== Chlorocebus sabaeus NEMF (Nuclear export mediator factor) [A0A0D9RRR7] ==

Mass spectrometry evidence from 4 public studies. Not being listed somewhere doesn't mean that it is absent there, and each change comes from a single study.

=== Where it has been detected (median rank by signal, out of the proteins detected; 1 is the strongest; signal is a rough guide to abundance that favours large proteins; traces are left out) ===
- Vero E6 cells [no. 800 of 5100 (2 studies, 500 to 1100)]
- Vero E6 cells (Chlorocebus sabaeus with Severe acute respiratory syndrome coronavirus 2) [no. 1000 of 4400 (3 studies, 550 to 2200)]
- COS-7 cells [no. 2900 of 7900 (1 study)]